Title: Day 9 of hepatic differentiation versus undifferentiated human Ff-I01 iPSCs [1-367 of 4409]

Human Ff-I01 induced pluripotent stem cells were differentiated stepwise into hepatocyte-like cells in 2D culture. By day 9 the cells have left definitive endoderm and are being specified towards hepatic endoderm. Whole-cell proteomes are compared with those of the undifferentiated cells, and the culture medium differs between the stages.

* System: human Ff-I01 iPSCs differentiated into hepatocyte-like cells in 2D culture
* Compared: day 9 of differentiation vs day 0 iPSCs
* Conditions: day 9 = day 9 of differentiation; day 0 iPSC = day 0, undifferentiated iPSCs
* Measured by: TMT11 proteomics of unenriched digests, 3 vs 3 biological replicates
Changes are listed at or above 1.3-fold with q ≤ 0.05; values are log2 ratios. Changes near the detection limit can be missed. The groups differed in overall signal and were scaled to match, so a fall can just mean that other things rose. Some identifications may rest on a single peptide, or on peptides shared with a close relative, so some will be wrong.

Of 8438 proteins compared, 2239 were higher and 2170 lower in “day 9” than in “day 0 iPSC”.

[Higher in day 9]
CCDC110 [E7EUS2]: +6.0; S100A16 [Q96FQ6]: +5.9; S100A14 [Q9HCY8]: +5.7; GLIPR2 [Q9H4G4]: +5.4; SCD5 [Q86SK9]: +4.9; SOAT1 [B1APM4]: +4.7; PDGFRA [P16234]: +4.7; SLC6A4 [P31645]: +4.6; COLEC12 [Q5KU26]: +4.6; SPOCK3 [Q9BQ16]: +4.5; SERPINB11 [F5GWT8]: +4.5.
BMP2 [P12643]: +4.4; AHNAK [Q09666]: +4.4; RAB17 [Q9H0T7]: +4.4; SAMD11 [H7C3J6]: +4.4; LEFTY2 [O00292]: +4.4; SERPINE2 [P07093]: +4.3; CAPN6 [F5GWQ6]: +4.3; CCDC175 [P0C221]: +4.2; CD34 [Q5JTA5]: +4.2; CCKBR [E9PIC8]: +4.2; SRPX [P78539]: +4.1.
PORCN [Q9H237]: +4.1; C6orf163 [Q5TEZ5]: +4.0; SLCO2A1 [Q92959]: +4.0; ANXA2 [P07355]: +3.9; SLC7A5 [Q01650]: +3.9; DENND2C [C9JPG4]: +3.9; FN1 [P02751]: +3.9; PPIC [P45877]: +3.9; ACP3 [P15309]: +3.9; KRT19 [P08727]: +3.9; SLC2A3 [P11169]: +3.9.
TGFB2 [P61812]: +3.8; CER1 [O95813]: +3.8; DNMT3L [Q9UJW3]: +3.7; H1-0 [P07305]: +3.7; DSC2 [Q02487]: +3.7; CCDC141 [Q6ZP82]: +3.7; CTSV [O60911]: +3.7; HNF4A [P41235]: +3.7; FRZB [Q92765]: +3.6; CKM [P06732]: +3.6; CYP1B1 [Q16678]: +3.6.
GPATCH3 [Q96I76]: +3.6; MYL4 [I3L1K6]: +3.6; YPEL2 [Q96QA6]: +3.6; PKP2 [Q99959]: +3.6; FZD4 [Q9ULV1]: +3.6; PLCXD3 [Q63HM9]: +3.5; HNF1B [H0YL84]: +3.5; CD99 [P14209]: +3.5; GSTA1 [P08263]: +3.5; PDZK1 [Q5T2W1]: +3.4; NEB [H0Y786]: +3.4.
EPSTI1 [Q96J88]: +3.4; IHH [Q14623]: +3.4; FLRT3 [Q9NZU0]: +3.4; HABP2 [Q14520]: +3.4; LAMB1 [G3XAI2]: +3.4; LEFTY1 [O75610]: +3.4; COL4A2 [P08572]: +3.4; MDK [E9PPJ5]: +3.3; PAG1 [Q9NWQ8]: +3.3; TBX3 [O15119]: +3.3; EGFLAM [Q63HQ2]: +3.3.
ANGPT1 [Q15389]: +3.3; LIN54 [Q6MZP7]: +3.3; VCAN [P13611]: +3.3; SLC3A2 [F5GZS6]: +3.3; MEIS1 [E9PDC4]: +3.3; ARR3 [P36575]: +3.3; SERPINB9 [P50453]: +3.2; KRT8 [P05787]: +3.2; COL9A2 [Q14055]: +3.2; NPC2 [J3KMY5]: +3.2; NODAL [Q96S42]: +3.2.
DSP [P15924]: +3.2; SLC39A7 [Q92504]: +3.2; COL4A5 [P29400]: +3.2; ACOX3 [O15254]: +3.2; NR0B1 [P51843]: +3.2; GATA6 [Q92908]: +3.2; CYP4X1 [Q8N118]: +3.2; BPNT2 [Q9NX62]: +3.2; BMPER [Q8N8U9]: +3.1; MUSTN1 [Q8IVN3]: +3.1; FMN2 [Q9NZ56]: +3.1.
CPN1 [B1AP58]: +3.1; WLS [F5H4K0]: +3.1; PCDH7 [F5GWJ1]: +3.1; PITX2 [D6RFI4]: +3.1; CRIP1 [P50238]: +3.1; MGAT5 [Q09328]: +3.1; P4HA2 [O15460]: +3.1; ST8SIA4 [Q92187]: +3.1; COL4A1 [P02462]: +3.1; S100A10 [P60903]: +3.1; MGST2 [Q99735]: +3.0.
ROR2 [Q01974]: +3.0; GMPR [P36959]: +3.0; AGPAT3 [Q9NRZ7]: +3.0; DKK4 [Q9UBT3]: +3.0; SLC22A18 [E9PRM7]: +3.0; HMGN2 [P05204]: +3.0; SUN2 [J3KQE0]: +3.0; GPC3 [P51654]: +3.0; B4GALT5 [O43286]: +3.0; PTPN5 [P54829]: +3.0; PHLDA3 [Q9Y5J5]: +3.0.
PCBD1 [P61457]: +3.0; GDF15 [Q99988]: +2.9; SOX17 [Q9H6I2]: +2.9; CBX8 [Q9HC52]: +2.9; DHRS2 [Q13268]: +2.9; SLC22A3 [Q96KH7]: +2.9; ZAP70 [P43403]: +2.9; GJA1 [P17302]: +2.9; TAPT1 [Q6NXT6]: +2.9; RHOBTB3 [O94955]: +2.8; ABCC4 [O15439]: +2.8.
MAGEH1 [Q9H213]: +2.8; WFDC2 [Q14508]: +2.8; SLC37A4 [O43826]: +2.8; RNF17 [Q9BXT8]: +2.8; MACROH2A2 [Q9P0M6]: +2.8; CLN8 [Q9UBY8]: +2.8; PRUNE2 [Q8WUY3]: +2.8; ARRB1 [P49407]: +2.8; S100A13 [Q99584]: +2.8; PNPLA3 [Q9NST1]: +2.8; SLC49A4 [Q96SL1]: +2.8.
BMP7 [B1AKZ9]: +2.8; EPT1 [C9JAG1]: +2.7; CDH2 [P19022]: +2.7; ESRRG [P62508]: +2.7; FZD5 [Q13467]: +2.7; WNT11 [O96014]: +2.7; SEMA3E [O15041]: +2.7; KIAA1324L [H7C2N5]: +2.7; PRICKLE2 [Q7Z3G6]: +2.7; PHC2 [B3KPJ4]: +2.7; SERPINI1 [Q99574]: +2.7.
DNMBP [Q5SVK8]: +2.7; CST3 [P01034]: +2.7; TAFA4 [Q96LR4]: +2.7; TNC [F5H7V9]: +2.7; FLRT2 [O43155]: +2.7; SMPD1 [P17405]: +2.7; TSKU [Q8WUA8]: +2.7; GATA3 [P23771]: +2.7; SP8 [Q8IXZ3]: +2.7; C12orf75 [F8VQD4]: +2.7; SLC16A3 [O15427]: +2.6.
DYNC1I1 [O14576]: +2.6; SEC61G [P60059]: +2.6; B4GALT1 [P15291]: +2.6; GREM2 [Q9H772]: +2.6; KIF26B [B7WPD9]: +2.6; DIO3 [P55073]: +2.6; REEP6 [Q96HR9]: +2.6; SLC39A8 [Q9C0K1]: +2.6; PRXL2A [Q9BRX8]: +2.6; FMO5 [P49326]: +2.6; FAAH [O00519]: +2.6.
LIFR [P42702]: +2.6; KLF8 [O95600]: +2.6; CLDN7 [K7EP40]: +2.6; ACSL1 [P33121]: +2.5; EPHB3 [P54753]: +2.5; COL18A1 [P39060]: +2.5; FOLR1 [P15328]: +2.5; CYP27A1 [Q02318]: +2.5; EPHX1 [P07099]: +2.5; TMEM63A [O94886]: +2.5; CHST3 [Q7LGC8]: +2.5.
CST1 [P01037]: +2.5; BCAP31 [P51572]: +2.5; STAT4 [Q14765]: +2.5; FBLN1 [P23142]: +2.5; PALM [O75781]: +2.5; CCDC92 [Q53HC0]: +2.5; CHST9 [Q7L1S5]: +2.5; MCC [P23508]: +2.5.

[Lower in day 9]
SOX2 [P48431]: -8.1; POU5F1 [Q01860]: -5.6; THY1 [E9PIM6]: -5.5; TRIM22 [H7C376]: -5.5; SNCG [O76070]: -4.9; FGF2 [P09038]: -4.9; UBE2L6 [O14933]: -4.8; ATP1A2 [B1AKY9]: -4.8; VAT1L [Q9HCJ6]: -4.7; PYCARD [Q9ULZ3]: -4.6; LCK [Q573B4]: -4.6; SLC7A3 [Q8WY07]: -4.6; DPPA4 [Q7L190]: -4.6; FBP1 [P09467]: -4.5; HSP90AB4P [Q58FF6]: -4.4; LRAT [O95237]: -4.3; PTPRZ1 [P23471]: -4.3; VSNL1 [P62760]: -4.1; CKMT1A [P12532]: -4.1; MOCOS [Q96EN8]: -3.9; RIN1 [E7EM96]: -3.9.
SFRP2 [Q96HF1]: -3.9; ADD2 [P35612]: -3.7; NOVA2 [Q9UNW9]: -3.7; GNG4 [P50150]: -3.5; CAMKV [E7ETR1]: -3.5; CDCA7L [Q96GN5]: -3.5; SYN3 [O14994]: -3.5; BCAT1 [P54687]: -3.4; RPL22L1 [C9JYQ9]: -3.4; SIX4 [G3V2N2]: -3.3; SH3GL3 [Q8IVP1]: -3.3; PSAT1 [Q9Y617]: -3.2; TUBA4A [P68366]: -3.2; CRABP1 [P29762]: -3.2; TFAP4 [Q01664]: -3.2; LRIG1 [Q96JA1]: -3.2; COTL1 [Q14019]: -3.1; PIPOX [Q9P0Z9]: -3.1; POLR3G [D6R9U7]: -3.1; GAP43 [P17677]: -3.0; FABP3 [P05413]: -3.0.
RND3 [P61587]: -3.0; NME2 [F6XY72]: -3.0; HPRT1 [P00492]: -3.0; DHFR [P00374]: -3.0; MAP2 [P11137]: -3.0; KCTD14 [Q9BQ13]: -3.0; APOL2 [J3KQL8]: -2.9; VAV3 [H0YDG2]: -2.9; PLXDC2 [Q6UX71]: -2.9; ACBD7 [Q8N6N7]: -2.9; UGP2 [Q16851]: -2.9; RIMKLB [Q9ULI2]: -2.9; SALL2 [Q9Y467]: -2.9; METTL7A [F8VQX6]: -2.9; SNCB [Q16143]: -2.9; GGCT [O75223]: -2.9; PMEL [H0YIJ2]: -2.8; DUT [P33316]: -2.8; LGALS3BP [Q08380]: -2.8; TUBAL3 [A6NHL2]: -2.8; CORO2B [Q9UQ03]: -2.8.
SORCS2 [B5MED8]: -2.8; DPYSL2 [Q16555]: -2.7; KPNA2 [P52292]: -2.7; FHL1 [Q13642]: -2.7; TYMS [P04818]: -2.7; PTTG1 [O95997]: -2.7; GFPT2 [O94808]: -2.7; TACC3 [Q9Y6A5]: -2.7; LHPP [Q9H008]: -2.6; UCHL1 [P09936]: -2.6; KIF11 [P52732]: -2.6; TMSB15B [P0CG35]: -2.6; ADISSP [Q9GZN8]: -2.6; SYN2 [Q92777]: -2.6; HSPA2 [P54652]: -2.6; CBFA2T2 [O43439]: -2.5; MT1X [P80297]: -2.5; PHGDH [O43175]: -2.5; HIKESHI [Q53FT3]: -2.5; GPI [P06744]: -2.5; SKA3 [Q8IX90]: -2.5.
FSD1 [M0R366]: -2.5; MAPRE2 [Q15555]: -2.5; TIPIN [G8JLE5]: -2.5; L1TD1 [Q5T7N2]: -2.5; TTK [P33981]: -2.5; ADSS2 [P30520]: -2.4; PPP1R14B [Q96C90]: -2.4; ITPK1 [Q13572]: -2.4; TCEAL2 [Q9H3H9]: -2.4; BUB1B [O60566]: -2.4; TNIK [Q9UKE5]: -2.4; KIF5A [Q12840]: -2.4; CADM2 [Q8N3J6]: -2.4; ASMTL [O95671]: -2.4; GART [P22102]: -2.4; RRM2 [P31350]: -2.4; NES [P48681]: -2.4; ERCC6L [Q2NKX8]: -2.4; SLC7A1 [P30825]: -2.4; RFLNB [Q8N5W9]: -2.4; UBE2E1 [C9J2P0]: -2.3.
FGFBP3 [Q8TAT2]: -2.3; UBE2C [O00762]: -2.3; PAICS [P22234]: -2.3; PPP1R1A [Q13522]: -2.3; FOXO1 [Q12778]: -2.3; DES [P17661]: -2.3; ASNS [P08243]: -2.3; GNAO1 [P09471]: -2.3; KIAA1143 [Q96AT1]: -2.3; ALDOC [P09972]: -2.3; PRPS2 [P11908]: -2.3; TBC1D4 [O60343]: -2.3; LRRC20 [Q8TCA0]: -2.3; NOPCHAP1 [Q8N5I9]: -2.3; PTGR2 [Q8N8N7]: -2.3; KRT7 [Q3KNV1]: -2.3; PEBP1 [P30086]: -2.3; PPAT [Q06203]: -2.3; NAV1 [Q8NEY1]: -2.3; FHL2 [J3KNW4]: -2.3; ADSL [P30566]: -2.3.
NIBAN1 [Q9BZQ8]: -2.3; PFAS [O15067]: -2.2; DUSP16 [Q9BY84]: -2.2; PRPS1 [P60891]: -2.2; PYGM [P11217]: -2.2; AKR1C1 [Q04828]: -2.2; GMNN [E2QRF9]: -2.2; SLC1A5 [Q15758]: -2.2; NBEA [Q5T321]: -2.2; CAVIN1 [Q6NZI2]: -2.2; SKA2 [Q8WVK7]: -2.2; MTHFD1 [P11586]: -2.2; RBPMS [F5H357]: -2.2; KCTD1 [J3KSG1]: -2.2; SH3BGRL [O75368]: -2.2; UBE2E2 [Q96LR5]: -2.2; POLA2 [Q14181]: -2.2; HMGN5 [Q5JSL0]: -2.2; UBE2G1 [P62253]: -2.2; SAAL1 [Q96ER3]: -2.2; FAH [P16930]: -2.2.
FKBP1B [P68106]: -2.2; PRTFDC1 [Q9NRG1]: -2.2; PRMT1 [Q99873]: -2.2; OSBPL1A [Q9BXW6]: -2.2; RRM1 [P23921]: -2.2; TCF3 [P15923]: -2.1; C19orf66 [K7EML3]: -2.1; DPYSL3 [Q14195]: -2.1; RNF114 [Q9Y508]: -2.1; UBE2T [Q9NPD8]: -2.1; NCAPD2 [Q15021]: -2.1; CENPH [Q9H3R5]: -2.1; TNKS1BP1 [Q9C0C2]: -2.1; ACOT7 [O00154]: -2.1; TK1 [K7ERV3]: -2.1; LIG1 [P18858]: -2.1; CHEK2 [O96017]: -2.1; NECAP1 [F5H2U7]: -2.1; CAD [F8VPD4]: -2.1; WDR4 [P57081]: -2.1; SULT1A1 [P50225]: -2.1.
SEPHS1 [P49903]: -2.1; GSDMD [G3V1A6]: -2.1; UGT8 [Q16880]: -2.0; RAD51AP1 [B4DUS5]: -2.0; IPO4 [Q8TEX9]: -2.0; DLGAP5 [Q15398]: -2.0; PUS7 [Q96PZ0]: -2.0; LIMD2 [J3QQM5]: -2.0; ZWILCH [Q9H900]: -2.0; FANCD2 [Q9BXW9]: -2.0; SMYD5 [Q6GMV2]: -2.0; HSPBP1 [Q9NZL4]: -2.0; IPO5 [O00410]: -2.0; TIMELESS [Q9UNS1]: -2.0; DPYSL4 [O14531]: -2.0.

SOX2, POU5F1 and DPPA4 are far lower than in the stem cells, while S100A14, S100A16 and ANXA2 rise. PDGFRA and CD34 also increase, which may point to some non-endodermal cells in the culture.